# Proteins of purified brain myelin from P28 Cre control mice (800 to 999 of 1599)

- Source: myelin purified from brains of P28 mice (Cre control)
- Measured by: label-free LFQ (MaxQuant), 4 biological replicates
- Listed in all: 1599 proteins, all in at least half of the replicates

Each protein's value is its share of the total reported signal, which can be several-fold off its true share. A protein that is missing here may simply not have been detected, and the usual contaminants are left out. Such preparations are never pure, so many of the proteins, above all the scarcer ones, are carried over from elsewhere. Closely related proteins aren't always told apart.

| Rank | Gene | Protein | Share (ppm) | Detected in |
| --- | --- | --- | --- | --- |
| 800 | Csnk2a1 | Casein kinase II subunit alpha | 44 | 4/4 |
| 801 | Pgrmc1 | Membrane-associated progesterone receptor component 1 | 43 | 3/4 |
| 802 | Ilvbl | 2-hydroxyacyl-CoA lyase 2 | 43 | 4/4 |
| 803 | Pde8a | High affinity cAMP-specific and IBMX-insensitive 3',5'-cyclic phosphodiesterase 8A | 43 | 4/4 |
| 804 | Arpc1a | Actin-related protein 2/3 complex subunit 1A | 43 | 4/4 |
| 805 | Pcsk1n | ProSAAS | 43 | 4/4 |
| 806 | Acot13 | Acyl-coenzyme A thioesterase 13 | 43 | 4/4 |
| 807 | Septin6 | Septin-6 | 43 | 4/4 |
| 808 | Dnaja2 | DnaJ homolog subfamily A member 2 | 43 | 4/4 |
| 809 | Tmem222 | Transmembrane protein 222 | 42 | 4/4 |
| 810 | Rpl4 | Large ribosomal subunit protein uL4 | 42 | 4/4 |
| 811 | Stx2 | Syntaxin-2 | 42 | 4/4 |
| 812 | Tomm20 | Mitochondrial import receptor subunit TOM20 homolog | 42 | 4/4 |
| 813 | Araf | Serine/threonine-protein kinase A-Raf | 42 | 4/4 |
| 814 | Mrrf | Ribosome-recycling factor, mitochondrial | 42 | 4/4 |
| 815 | Fxyd6 | FXYD domain-containing ion transport regulator 6 | 42 | 4/4 |
| 816 | Arl8a | ADP-ribosylation factor-like protein 8A | 42 | 4/4 |
| 817 | Chp1 | Calcineurin B homologous protein 1 | 42 | 4/4 |
| 818 | Tbc1d10a | TBC1 domain family member 10A | 42 | 4/4 |
| 819 | Sft2d2 | Vesicle transport protein SFT2B | 42 | 3/4 |
| 820 | Elmo2 | Engulfment and cell motility protein 2 | 42 | 4/4 |
| 821 | Rdh11 | Retinol dehydrogenase 11 | 41 | 4/4 |
| 822 | Snap23 | Synaptosomal-associated protein 23 | 41 | 4/4 |
| 823 | Ppp2ca | Serine/threonine-protein phosphatase 2A catalytic subunit alpha isoform | 41 | 4/4 |
| 824 | Sema7a | Semaphorin-7A | 41 | 4/4 |
| 825 | Sspn | Sarcospan | 41 | 4/4 |
| 826 | Mtm1 | Myotubularin | 41 | 4/4 |
| 827 | Mif | Macrophage migration inhibitory factor | 41 | 4/4 |
| 828 | Gng5 | Guanine nucleotide-binding protein G(I)/G(S)/G(O) subunit gamma-5 | 40 | 3/4 |
| 829 | Atl3 | Atlastin-3 | 40 | 4/4 |
| 830 | Zdhhc20 | Palmitoyltransferase ZDHHC20 | 40 | 4/4 |
| 831 | Cct5 | T-complex protein 1 subunit epsilon | 40 | 4/4 |
| 832 | H1-5 | Histone H1.5 | 40 | 4/4 |
| 833 | Wdr48 | WD repeat-containing protein 48 | 40 | 4/4 |
| 834 | Idh1 | Isocitrate dehydrogenase [NADP] cytoplasmic | 40 | 4/4 |
| 835 | Hcn4 | Potassium/sodium hyperpolarization-activated cyclic nucleotide-gated channel 4 | 40 | 4/4 |
| 836 | Mal2 | Protein MAL2 | 40 | 4/4 |
| 837 | Abi1 | Abl interactor 1 | 40 | 4/4 |
| 838 | Alg2 | Alpha-1,3/1,6-mannosyltransferase ALG2 | 40 | 4/4 |
| 839 | Lasp1 | LIM and SH3 domain protein 1 | 40 | 4/4 |
| 840 | Calb2 | Calretinin | 39 | 4/4 |
| 841 | Rab39b | Ras-related protein Rab-39B | 39 | 4/4 |
| 842 | Plec | Plectin | 39 | 4/4 |
| 843 | Kcna6 | Potassium voltage-gated channel subfamily A member 6 | 39 | 4/4 |
| 844 | Rps4x | Small ribosomal subunit protein eS4 | 39 | 4/4 |
| 845 | Them4 | Acyl-coenzyme A thioesterase THEM4 | 39 | 4/4 |
| 846 | Stx12 | Syntaxin-12 | 39 | 4/4 |
| 847 | Efnb3 | Ephrin-B3 | 39 | 4/4 |
| 848 | Capza2 | F-actin-capping protein subunit alpha-2 | 39 | 4/4 |
| 849 | Arl6ip5 | PRA1 family protein 3 | 39 | 4/4 |
| 850 | Rhot1 | Mitochondrial Rho GTPase 1 | 39 | 4/4 |
| 851 | Cyb5a | Cytochrome b5 | 39 | 3/4 |
| 852 | Diras2 | GTP-binding protein Di-Ras2 | 39 | 4/4 |
| 853 | Erlin2 | Erlin-2 | 39 | 4/4 |
| 854 | Hip1r | Huntingtin-interacting protein 1-related protein | 39 | 4/4 |
| 855 | Mgll | Monoglyceride lipase | 38 | 4/4 |
| 856 | Septin9 | Septin-9 | 38 | 4/4 |
| 857 | Mapre1 | Microtubule-associated protein RP/EB family member 1 | 38 | 4/4 |
| 858 | Me1 | NADP-dependent malic enzyme | 38 | 4/4 |
| 859 | Rpn2 | Dolichyl-diphosphooligosaccharide--protein glycosyltransferase subunit 2 | 38 | 4/4 |
| 860 | Fmn2 | Formin-2 | 37 | 4/4 |
| 861 | Arf5 | ADP-ribosylation factor 5 | 37 | 4/4 |
| 862 | Vamp3 | Vesicle-associated membrane protein 3 | 37 | 3/4 |
| 863 | Efr3b | Protein EFR3 homolog B | 37 | 4/4 |
| 864 | Plxna4 | Plexin-A4 | 37 | 4/4 |
| 865 | Hip1 | Huntingtin-interacting protein 1 | 37 | 4/4 |
| 866 | Ncs1 | Neuronal calcium sensor 1 | 37 | 4/4 |
| 867 | Ndrg4 | Protein NDRG4 | 37 | 4/4 |
| 868 | Rpl6 | Large ribosomal subunit protein eL6 | 37 | 4/4 |
| 869 | Myadm | Myeloid-associated differentiation marker | 36 | 4/4 |
| 870 | Rasgrf2 | Ras-specific guanine nucleotide-releasing factor 2 | 36 | 4/4 |
| 871 | Ttyh1 | Protein tweety homolog 1 | 36 | 4/4 |
| 872 | Mff | Mitochondrial fission factor | 36 | 4/4 |
| 873 | Otub1 | Ubiquitin thioesterase OTUB1 | 36 | 4/4 |
| 874 | Prdx6 | Peroxiredoxin-6 | 36 | 4/4 |
| 875 | Tagln3 | Transgelin-3 | 36 | 4/4 |
| 876 | Pi4ka | Phosphatidylinositol 4-kinase alpha | 36 | 4/4 |
| 877 | Phldb1 | Pleckstrin homology-like domain family B member 1 | 36 | 4/4 |
| 878 | Mtx2 | Metaxin-2 | 36 | 4/4 |
| 879 | Fth1 | Ferritin heavy chain | 36 | 4/4 |
| 880 | Ddost | Dolichyl-diphosphooligosaccharide--protein glycosyltransferase 48 kDa subunit | 36 | 4/4 |
| 881 | Gabrb2/Gabrb1 | Gamma-aminobutyric acid receptor subunit beta-2 | 35 | 4/4 |
| 882 | Psat1 | Phosphoserine aminotransferase | 35 | 4/4 |
| 883 | Slc27a4 | Long-chain fatty acid transport protein 4 | 35 | 4/4 |
| 884 | Ptn | Pleiotrophin | 35 | 4/4 |
| 885 | Grin1 | Glutamate receptor ionotropic, NMDA 1 | 35 | 4/4 |
| 886 | Dock5 | Dedicator of cytokinesis protein 5 | 35 | 4/4 |
| 887 | Dlg3 | Disks large homolog 3 | 35 | 4/4 |
| 888 | Grm3 | Metabotropic glutamate receptor 3 | 35 | 4/4 |
| 889 | Mtch1 | Mitochondrial carrier homolog 1 | 34 | 4/4 |
| 890 | Mtatp8 | ATP synthase F(0) complex subunit 8 | 34 | 4/4 |
| 891 | Cct6a | T-complex protein 1 subunit zeta | 34 | 4/4 |
| 892 | Rpl18 | Large ribosomal subunit protein eL18 | 34 | 4/4 |
| 893 | Tmem11 | Transmembrane protein 11, mitochondrial | 34 | 4/4 |
| 894 | Omg | Oligodendrocyte-myelin glycoprotein | 34 | 4/4 |
| 895 | Cct4 | T-complex protein 1 subunit delta | 34 | 4/4 |
| 896 | Cntfr | Ciliary neurotrophic factor receptor subunit alpha | 34 | 4/4 |
| 897 | Nsdhl | Sterol-4-alpha-carboxylate 3-dehydrogenase, decarboxylating | 34 | 4/4 |
| 898 | Hsd17b10 | 3-hydroxyacyl-CoA dehydrogenase type-2 | 34 | 4/4 |
| 899 | Tiam2 | Rho guanine nucleotide exchange factor TIAM2 | 34 | 4/4 |
| 900 | Ralb | Ras-related protein Ral-B | 33 | 4/4 |
| 901 | Ctsd | Cathepsin D | 33 | 4/4 |
| 902 | Plpp3 | Phospholipid phosphatase 3 | 33 | 4/4 |
| 903 | Rpl10a | Large ribosomal subunit protein uL1 | 33 | 4/4 |
| 904 | mt-Nd2 | NADH-ubiquinone oxidoreductase chain 2 | 33 | 4/4 |
| 905 | Afg3l2 | Mitochondrial inner membrane m-AAA protease component AFG3L2 | 33 | 4/4 |
| 906 | Abcd3 | ATP-binding cassette sub-family D member 3 | 33 | 4/4 |
| 907 | Ddx3x/D1Pas1 | ATP-dependent RNA helicase DDX3X | 33 | 4/4 |
| 908 | Cltb | Clathrin light chain B | 33 | 4/4 |
| 909 | Tmem151a | Transmembrane protein 151A | 32 | 4/4 |
| 910 | Ebp | 3-beta-hydroxysteroid-Delta(8),Delta(7)-isomerase | 32 | 3/4 |
| 911 | Rpl13 | Large ribosomal subunit protein eL13 | 32 | 4/4 |
| 912 | Lrrc7 | Leucine-rich repeat-containing protein 7 | 32 | 4/4 |
| 913 | Tmem30a | Cell cycle control protein 50A | 32 | 3/4 |
| 914 | Rab22a | Ras-related protein Rab-22A | 32 | 4/4 |
| 915 | Fkbp8 | Peptidyl-prolyl cis-trans isomerase FKBP8 | 32 | 4/4 |
| 916 | Hcn1 | Potassium/sodium hyperpolarization-activated cyclic nucleotide-gated channel 1 | 32 | 4/4 |
| 917 | Tpt1 | Translationally-controlled tumor protein | 32 | 3/4 |
| 918 | Fnbp1 | Formin-binding protein 1 | 32 | 4/4 |
| 919 | Exoc8 | Exocyst complex component 8 | 32 | 3/4 |
| 920 | Rpsa | Small ribosomal subunit protein uS2 | 31 | 3/4 |
| 921 | Dhcr7 | 7-dehydrocholesterol reductase | 31 | 4/4 |
| 922 | Acsl1 | Long-chain-fatty-acid--CoA ligase 1 | 31 | 4/4 |
| 923 | Arl8b | ADP-ribosylation factor-like protein 8B | 31 | 4/4 |
| 924 | Dip2a | Disco-interacting protein 2 homolog A | 31 | 4/4 |
| 925 | Apod | Apolipoprotein D | 31 | 4/4 |
| 926 | Cct7 | T-complex protein 1 subunit eta | 31 | 4/4 |
| 927 | Inf2 | Inverted formin-2 | 31 | 4/4 |
| 928 | Rheb | GTP-binding protein Rheb | 31 | 4/4 |
| 929 | Rab12 | Ras-related protein Rab-12 | 31 | 4/4 |
| 930 | Fkbp3 | Peptidyl-prolyl cis-trans isomerase FKBP3 | 31 | 4/4 |
| 931 | Rgs7 | Regulator of G-protein signaling 7 | 31 | 4/4 |
| 932 | Vmp1 | Vacuole membrane protein 1 | 30 | 3/4 |
| 933 | Usp5 | Ubiquitin carboxyl-terminal hydrolase 5 | 30 | 4/4 |
| 934 | Abi2 | Abl interactor 2 | 30 | 4/4 |
| 935 | Stmn4 | Stathmin-4 | 30 | 3/4 |
| 936 | Pura | Transcriptional activator protein Pur-alpha | 30 | 4/4 |
| 937 | Rps16 | Small ribosomal subunit protein uS9 | 30 | 4/4 |
| 938 | Plekha1 | Pleckstrin homology domain-containing family A member 1 | 30 | 4/4 |
| 939 | Cdh2 | Cadherin-2 | 30 | 4/4 |
| 940 | Specc1 | Cytospin-B | 30 | 3/4 |
| 941 | Rpl8 | Large ribosomal subunit protein uL2 | 30 | 3/4 |
| 942 | Atp5mj | ATP synthase F(0) complex subunit j, mitochondrial | 30 | 4/4 |
| 943 | Cldnd1 | Claudin domain-containing protein 1 | 30 | 4/4 |
| 944 | Tspan9 | Tetraspanin-9 | 29 | 3/4 |
| 945 | S100b | Protein S100-B | 29 | 4/4 |
| 946 | Prkcd | Protein kinase C delta type | 29 | 4/4 |
| 947 | Idh2 | Isocitrate dehydrogenase [NADP], mitochondrial | 29 | 4/4 |
| 948 | Stum | Protein stum homolog | 29 | 3/4 |
| 949 | Slc17a7 | Vesicular glutamate transporter 1 | 29 | 4/4 |
| 950 | Pde10a | cAMP and cAMP-inhibited cGMP 3',5'-cyclic phosphodiesterase 10A | 29 | 4/4 |
| 951 | Pde2a | cGMP-dependent 3',5'-cyclic phosphodiesterase | 29 | 4/4 |
| 952 | Exog | Nuclease EXOG, mitochondrial | 29 | 4/4 |
| 953 | Ubl3 | Ubiquitin-like protein 3 | 29 | 4/4 |
| 954 | Capzb | F-actin-capping protein subunit beta | 29 | 4/4 |
| 955 | Vps33b | Vacuolar protein sorting-associated protein 33B | 29 | 4/4 |
| 956 | Prdx3 | Thioredoxin-dependent peroxide reductase, mitochondrial | 29 | 4/4 |
| 957 | Col4a1 | Collagen alpha-1(IV) chain | 29 | 4/4 |
| 958 | Pcbp1 | Poly(rC)-binding protein 1 | 29 | 4/4 |
| 959 | Cpne2 | Copine-2 | 29 | 4/4 |
| 960 | Rida | 2-iminobutanoate/2-iminopropanoate deaminase | 28 | 4/4 |
| 961 | Ctnna3 | Catenin alpha-3 | 28 | 3/4 |
| 962 | Ptp4a1 | Protein tyrosine phosphatase type IVA 1 | 28 | 4/4 |
| 963 | Atp9a | Probable phospholipid-transporting ATPase IIA | 28 | 4/4 |
| 964 | Slc7a5 | Large neutral amino acids transporter small subunit 1 | 28 | 4/4 |
| 965 | Coro1c | Coronin-1C | 28 | 4/4 |
| 966 | Kif2a | Kinesin-like protein KIF2A | 28 | 4/4 |
| 967 | Tmem33 | Transmembrane protein 33 | 28 | 4/4 |
| 968 | Dctn4 | Dynactin subunit 4 | 28 | 4/4 |
| 969 | Phyhipl | Phytanoyl-CoA hydroxylase-interacting protein-like | 28 | 4/4 |
| 970 | Taok1 | Serine/threonine-protein kinase TAO1 | 28 | 3/4 |
| 971 | Slc4a10 | Sodium-driven chloride bicarbonate exchanger | 28 | 4/4 |
| 972 | Syt3 | Synaptotagmin-3 | 28 | 4/4 |
| 973 | Olfm1 | Noelin | 28 | 3/4 |
| 974 | Hsdl1 | Inactive hydroxysteroid dehydrogenase-like protein 1 | 28 | 4/4 |
| 975 | Scrn1 | Secernin-1 | 28 | 4/4 |
| 976 | Dock4 | Dedicator of cytokinesis protein 4 | 28 | 4/4 |
| 977 | Taldo1 | Transaldolase | 28 | 4/4 |
| 978 | Cacna2d3 | Voltage-dependent calcium channel subunit alpha-2/delta-3 | 27 | 4/4 |
| 979 | Gstm5 | Glutathione S-transferase Mu 5 | 27 | 4/4 |
| 980 | Psma7/Psma8 | Proteasome subunit alpha type-7 | 27 | 4/4 |
| 981 | Shank1 | SH3 and multiple ankyrin repeat domains protein 1 | 27 | 4/4 |
| 982 | Dnajc6 | Auxilin | 27 | 4/4 |
| 983 | Rplp0 | Large ribosomal subunit protein uL10 | 27 | 3/4 |
| 984 | Neu4 | Sialidase-4 | 27 | 4/4 |
| 985 | Cst3 | Cystatin-C | 27 | 4/4 |
| 986 | Ptms | Ptms protein | 27 | 3/4 |
| 987 | Clmn | Calmin | 27 | 3/4 |
| 988 | Plscr3 | Phospholipid scramblase 3 | 27 | 4/4 |
| 989 | Cct2 | T-complex protein 1 subunit beta | 27 | 4/4 |
| 990 | Timm10 | Mitochondrial import inner membrane translocase subunit Tim10 | 27 | 3/4 |
| 991 | Ubxn6 | UBX domain-containing protein 6 | 27 | 4/4 |
| 992 | Sod1 | Superoxide dismutase [Cu-Zn] | 27 | 3/4 |
| 993 | Fam131b | Protein FAM131B | 27 | 4/4 |
| 994 | Lap3 | Cytosol aminopeptidase | 26 | 4/4 |
| 995 | Cdc42ep1 | Cdc42 effector protein 1 | 26 | 4/4 |
| 996 | Mtx1 | Metaxin-1 | 26 | 4/4 |
| 997 | Fabp7 | Fatty acid-binding protein, brain | 26 | 4/4 |
| 998 | Dip2c | Dip2c protein | 26 | 4/4 |
| 999 | Ykt6 | Synaptobrevin homolog YKT6 | 26 | 4/4 |